**Mus musculus Tmco5a – Transmembrane and coiled-coil domain-containing protein 5A**

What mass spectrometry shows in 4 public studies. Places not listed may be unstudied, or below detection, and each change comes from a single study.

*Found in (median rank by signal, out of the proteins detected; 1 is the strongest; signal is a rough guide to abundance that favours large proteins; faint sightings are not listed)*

* cortical GFP-negative cells  rank 2700 of 4700 (1 study)
* round spermatids  rank 3300 of 5200 (1 study)
* testis  rank 4500 of 8400 (1 study)

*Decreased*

* Mov10l1 conditional knockout vs littermate control [testes of adult mice]: quantified only in Control (n=5)